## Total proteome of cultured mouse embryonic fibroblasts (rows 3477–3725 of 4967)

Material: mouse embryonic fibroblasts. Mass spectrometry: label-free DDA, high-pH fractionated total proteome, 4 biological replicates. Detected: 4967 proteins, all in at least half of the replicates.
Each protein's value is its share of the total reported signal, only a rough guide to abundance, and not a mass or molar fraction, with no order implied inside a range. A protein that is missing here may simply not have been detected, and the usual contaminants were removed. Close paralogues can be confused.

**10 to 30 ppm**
  Acot8 (Acyl-coenzyme A thioesterase 8)
  Acsl5 (Long-chain-fatty-acid--CoA ligase 5)
  Adgre5 (Adhesion G protein-coupled receptor E5)
  Adgrl2 (Adhesion G protein-coupled receptor L2)
  Ahcyl2 (Putative adenosylhomocysteinase 3)
  Amfr (E3 ubiquitin-protein ligase AMFR)
  Ano10 (Anoctamin-10)
  Apbb1ip (Amyloid beta A4 precursor protein-binding family B member 1-interacting protein)
  Aplp2 (Amyloid beta precursor like protein 2)
  Atg2b (Autophagy-related protein 2 homolog B)
  Atpaf2 (ATP synthase mitochondrial F1 complex assembly factor 2)
  Bag4 (BAG family molecular chaperone regulator 4)
  Bmp1 (Bone morphogenetic protein 1)
  Brd7 (Bromodomain-containing protein 7)
  Bud31 (Protein BUD31 homolog)
  Camk2g (Calcium/calmodulin-dependent protein kinase type II subunit gamma)
  Ccdc134 (Coiled-coil domain-containing protein 134)
  Cdipt (CDP-diacylglycerol--inositol 3-phosphatidyltransferase)
  Cetn2 (Centrin-2)
  Clcn5 (H(+)/Cl(-) exchange transporter 5)
  Cpe (Carboxypeptidase E)
  Cpsf4 (Cleavage and polyadenylation specificity factor subunit 4)
  Csnk1e (Casein kinase I isoform epsilon)
  Ddr2 (Discoidin domain-containing receptor 2)
  Dhrs7 (Dehydrogenase/reductase SDR family member 7)
  Dnaaf10 (Dynein axonemal assembly factor 10)
  Ech1 (Delta(3,5)-Delta(2,4)-dienoyl-CoA isomerase, mitochondrial)
  Eif1b (Eukaryotic translation initiation factor 1b)
  Eogt (EGF domain-specific O-linked N-acetylglucosamine transferase)
  Erf (ETS domain-containing transcription factor ERF)
  Exoc6b (Exocyst complex component 6B)
  Eya3 (Protein phosphatase EYA3)
  Fah (Fumarylacetoacetase)
  Fbxo38 (F-box only protein 38)
  Fhip1b (FHF complex subunit HOOK-interacting protein 1B)
  Foxo1 (Forkhead box protein O1)
  Fut11 (GDP-fucose protein O-fucosyltransferase 4)
  Gopc (Golgi-associated PDZ and coiled-coil motif-containing protein)
  Gpkow (G-patch domain and KOW motifs-containing protein)
  Gpt2 (Alanine aminotransferase 2)
  Hdac7 (Histone deacetylase 7)
  Hsd17b11 (Estradiol 17-beta-dehydrogenase 11)
  Ipo8 (Importin-8)
  Itm2c (Integral membrane protein 2C)
  Katnb1 (Katanin p80 WD40 repeat-containing subunit B1)
  Kif22 (Kinesin-like protein KIF22)
  Ldlr (Low-density lipoprotein receptor)
  Lix1l (LIX1-like protein)
  Loxl4 (Lysyl oxidase homolog 4)
  LRWD1 (Leucine-rich repeat and WD repeat-containing protein 1)
  Med17 (Mediator of RNA polymerase II transcription subunit 17)
  Med4 (Mediator of RNA polymerase II transcription subunit 4)
  Melk (Maternal embryonic leucine zipper kinase)
  Mmut (Methylmalonyl-CoA mutase, mitochondrial)
  Morc3 (MORC family CW-type zinc finger protein 3)
  Msi2 (RNA-binding protein Musashi homolog 2)
  Mtmr6 (Phosphatidylinositol-3,5-bisphosphate 3-phosphatase MTMR6)
  Nipsnap3b (Protein NipSnap homolog 3B)
  Nmt2 (Glycylpeptide N-tetradecanoyltransferase 2)
  Noa1 (Nitric oxide-associated protein 1)
  Nrm (Nurim)
  Nudt4 (Diphosphoinositol polyphosphate phosphohydrolase 2)
  Pals2 (Protein PALS2)
  Pdcd2 (Programmed cell death protein 2)
  Peak1 (Inactive tyrosine-protein kinase PEAK1)
  Phlpp1 (PH domain leucine-rich repeat-containing protein phosphatase 1)
  Pigt (GPI-anchor transamidase component PIGT)
  Polr1f (DNA-directed RNA polymerase I subunit RPA43)
  Ppp1r12c (Protein phosphatase 1 regulatory subunit 12C)
  Prpf18 (Pre-mRNA-splicing factor 18)
  Q9CYI0 (Protein Njmu-R1)
  Rap1a (Ras-related protein Rap-1A)
  Rfx1 (MHC class II regulatory factor RFX1)
  Rhot2 (Mitochondrial Rho GTPase 2)
  Rrp8 (Ribosomal RNA-processing protein 8)
  Sec62 (Translocation protein SEC62)
  Sik3 (Serine/threonine-protein kinase SIK3)
  Smad5 (Mothers against decapentaplegic homolog 5)
  Smg8 (Nonsense-mediated mRNA decay factor SMG8)
  Smn1 (Survival motor neuron protein)
  Snapin (SNARE-associated protein Snapin)
  Snupn (Snurportin-1)
  Spen (Msx2-interacting protein)
  Stim1 (Stromal interaction molecule 1)
  Syne2 (Nesprin-2)
  Syngr3 (Synaptogyrin-3)
  Tapbp (Tapasin)
  Tbc1d13 (TBC1 domain family member 13)
  Tbcel (Tubulin-specific chaperone cofactor E-like protein)
  Timm13 (Mitochondrial import inner membrane translocase subunit Tim13)
  Timp3 (Metalloproteinase inhibitor 3)
  Top3b (DNA topoisomerase 3-beta-1)
  Tox4 (TOX high mobility group box family member 4)
  Tpgs1 (Tubulin polyglutamylase complex subunit 1)
  Trmt10c (tRNA methyltransferase 10 homolog C)
  Usp34 (Ubiquitin carboxyl-terminal hydrolase 34)
  Vma22 (Vacuolar ATPase assembly protein VMA22)
  Vps13a (Intermembrane lipid transfer protein VPS13A)
  Vps13c (Intermembrane lipid transfer protein VPS13C)
  Vps33a (Vacuolar protein sorting-associated protein 33A)
  Vps52 (Vacuolar protein sorting-associated protein 52 homolog)
  Vps53 (Vacuolar protein sorting-associated protein 53 homolog)
  Xpo6 (Exportin-6)
  Xrcc4 (DNA repair protein XRCC4)
  Zmym4 (Zinc finger MYM-type protein 4)
  Znf687 (Zinc finger protein 687)
  Zyg11b (Protein zyg-11 homolog B)

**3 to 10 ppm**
  Abcg2 (Broad substrate specificity ATP-binding cassette transporter ABCG2)
  Acadsb (Short/branched chain specific acyl-CoA dehydrogenase, mitochondrial)
  Akap12 (A-kinase anchor protein 12)
  Arf5 (ADP-ribosylation factor 5)
  Arid2 (AT-rich interactive domain-containing protein 2)
  Armt1 (Damage-control phosphatase ARMT1)
  Arrb2 (Beta-arrestin-2)
  Asf1b (Histone chaperone ASF1B)
  Bub1 (Mitotic checkpoint serine/threonine-protein kinase BUB1)
  Ccdc167 (Coiled-coil domain-containing protein 167)
  Ccnb1 (G2/mitotic-specific cyclin-B1)
  Cdc42ep4 (Cdc42 effector protein 4)
  Cdk6 (Cyclin-dependent kinase 6)
  Clcn7 (H(+)/Cl(-) exchange transporter 7)
  Cog6 (Conserved oligomeric Golgi complex subunit 6)
  Commd5 (COMM domain-containing protein 5)
  Coro7 (Coronin-7)
  Cr1l (Complement component receptor 1-like protein)
  Ctcf (Transcriptional repressor CTCF)
  Dclk1 (Serine/threonine-protein kinase DCLK1)
  Dcp1a (mRNA-decapping enzyme 1A)
  Ecd (Protein ecdysoneless homolog)
  Ecm1 (Extracellular matrix protein 1)
  Ell (RNA polymerase II elongation factor ELL)
  Elp5 (Elongator complex protein 5)
  Ercc2 (General transcription and DNA repair factor IIH helicase subunit XPD)
  Exog (Nuclease EXOG, mitochondrial)
  Fbxo2 (F-box only protein 2)
  Fdxr (NADPH:adrenodoxin oxidoreductase, mitochondrial)
  Fosl2 (Fos-related antigen 2)
  Foxk1 (Forkhead box protein K1)
  Gabarapl2 (Gamma-aminobutyric acid receptor-associated protein-like 2)
  Galnt1 (Polypeptide N-acetylgalactosaminyltransferase 1)
  Gas2 (Growth arrest-specific protein 2)
  Gbe1 (1,4-alpha-glucan-branching enzyme)
  Git2 (ARF GTPase-activating protein GIT2)
  Gmip (GEM-interacting protein)
  Golph3l (Golgi phosphoprotein 3-like)
  Gpr89 (Golgi pH regulator)
  Gpsm2 (G-protein-signaling modulator 2)
  Gpx4 (Phospholipid hydroperoxide glutathione peroxidase GPX4)
  Gstm2 (Glutathione S-transferase Mu 2)
  Gtf2h4 (General transcription factor IIH subunit 4)
  Hars2 (Histidine--tRNA ligase, mitochondrial)
  Heatr6 (HEAT repeat-containing protein 6)
  Hikeshi (Protein Hikeshi)
  Hmg20a (High mobility group protein 20A)
  Ints15 (Integrator complex subunit 15)
  Irf3 (Interferon regulatory factor 3)
  Irs2 (Insulin receptor substrate 2)
  Itm2b (Integral membrane protein 2B)
  Kif20b (Kinesin-like protein KIF20B)
  Lamtor5 (Ragulator complex protein LAMTOR5)
  Lmod1 (Leiomodin-1)
  Lpcat3 (Lysophospholipid acyltransferase 5)
  Lrch2 (Leucine-rich repeat and calponin homology domain-containing protein 2)
  Lrrc41 (Leucine-rich repeat-containing protein 41)
  Lsp1 (Lymphocyte-specific protein 1)
  Man2b2 (Epididymis-specific alpha-mannosidase)
  Mars2 (Methionine--tRNA ligase, mitochondrial)
  Mccc1 (Methylcrotonoyl-CoA carboxylase subunit alpha, mitochondrial)
  Mex3d (RNA-binding protein MEX3D)
  Micu1 (Calcium uptake protein 1, mitochondrial)
  Mnat1 (CDK-activating kinase assembly factor MAT1)
  Mpp7 (MAGUK p55 subfamily member 7)
  Mrm3 (rRNA methyltransferase 3, mitochondrial)
  Mrpl43 (Large ribosomal subunit protein mL43)
  Msmo1 (Methylsterol monooxygenase 1)
  Mvb12a (Multivesicular body subunit 12A)
  Myo1a (Unconventional myosin-Ia)
  Naa40 (N-alpha-acetyltransferase 40)
  Nadk2 (NAD kinase 2, mitochondrial)
  Ndufa3 (NADH dehydrogenase [ubiquinone] 1 alpha subcomplex subunit 3)
  Ndufaf3 (NADH dehydrogenase [ubiquinone] 1 alpha subcomplex assembly factor 3)
  Ndufs7 (NADH dehydrogenase [ubiquinone] iron-sulfur protein 7, mitochondrial)
  Nkap (NF-kappa-B-activating protein)
  Nt5c3a (Cytosolic 5'-nucleotidase 3A)
  Ntpcr (Cancer-related nucleoside-triphosphatase homolog)
  Nuf2 (Kinetochore protein Nuf2)
  Odr4 (Protein odr-4 homolog)
  Orc2 (Origin recognition complex subunit 2)
  Ormdl2 (ORM1-like protein 2)
  Pacsin3 (Protein kinase C and casein kinase II substrate protein 3)
  Pak1 (Serine/threonine-protein kinase PAK 1)
  Pbxip1 (Pre-B-cell leukemia transcription factor-interacting protein 1)
  Pdk1 ([Pyruvate dehydrogenase (acetyl-transferring)] kinase isozyme 1, mitochondrial)
  Pdzd11 (PDZ domain-containing protein 11)
  Pex11b (Peroxisomal membrane protein 11B)
  Pinx1 (PIN2/TERF1-interacting telomerase inhibitor 1)
  Pip5k1a (Phosphatidylinositol 4-phosphate 5-kinase type-1 alpha)
  Plbd2 (Putative phospholipase B-like 2)
  Pole2 (DNA polymerase epsilon subunit 2)
  Pom121 (Nuclear envelope pore membrane protein POM 121)
  Ppp1r21 (Protein phosphatase 1 regulatory subunit 21)
  Prkag1 (5'-AMP-activated protein kinase subunit gamma-1)
  Prkcb (Protein kinase C beta type)
  Rab13 (Ras-related protein Rab-13)
  Rab3b (Ras-related protein Rab-3B)
  Rabepk (Rab9 effector protein with kelch motifs)
  Rb1cc1 (RB1-inducible coiled-coil protein 1)
  Rel (Proto-oncogene c-Rel)
  Renbp (N-acylglucosamine 2-epimerase)
  Rex1bd (Required for excision 1-B domain-containing protein)
  Riok1 (Serine/threonine-protein kinase RIO1)
  Rlim (E3 ubiquitin-protein ligase RLIM)
  Rnf214 (RING finger protein 214)
  Rps6kb1 (Ribosomal protein S6 kinase beta-1)
  Rxrb (Retinoic acid receptor RXR-beta)
  Scarb2 (Lysosome membrane protein 2)
  Sec61a2 (Protein transport protein Sec61 subunit alpha isoform 2)
  Sema3d (Semaphorin-3D)
  Sfxn2 (Sideroflexin-2)
  Shoc2 (Leucine-rich repeat protein SHOC-2)
  Shox2 (Short stature homeobox protein 2)
  Slc44a1 (Choline transporter-like protein 1)
  Slmap (Sarcolemmal membrane-associated protein)
  Smad3 (Mothers against decapentaplegic homolog 3)
  Spc25 (Kinetochore protein Spc25)
  Stat1 (Signal transducer and activator of transcription 1)
  Sufu (Suppressor of fused homolog)
  Surf1 (Surfeit locus protein 1)
  Svil (Supervillin)
  Synm (Synemin)
  Taf2 (Transcription initiation factor TFIID subunit 2)
  Taf6l (TAF6-like RNA polymerase II p300/CBP-associated factor-associated factor 65 kDa subunit 6L)
  Tcf20 (Transcription factor 20)
  Tead1 (Transcriptional enhancer factor TEF-1)
  Thg1l (Probable tRNA(His) guanylyltransferase)
  Trim25 (E3 ubiquitin/ISG15 ligase TRIM25)
  Trim33 (E3 ubiquitin-protein ligase TRIM33)
  Tubgcp4 (Gamma-tubulin complex component 4)
  Tulp3 (Tubby-related protein 3)
  Txnrd2 (Thioredoxin reductase 2, mitochondrial)
  Ubr3 (E3 ubiquitin-protein ligase UBR3)
  Upf2 (Regulator of nonsense transcripts 2)
  Vps26c (Vacuolar protein sorting-associated protein 26C)
  Vps50 (Syndetin)
  Wac (WW domain-containing adapter protein with coiled-coil)
  Washc3 (WASH complex subunit 3)
  Wdr76 (WD repeat-containing protein 76)
  Wipf1 (WAS/WASL-interacting protein family member 1)
  Xrcc1 (DNA repair protein XRCC1)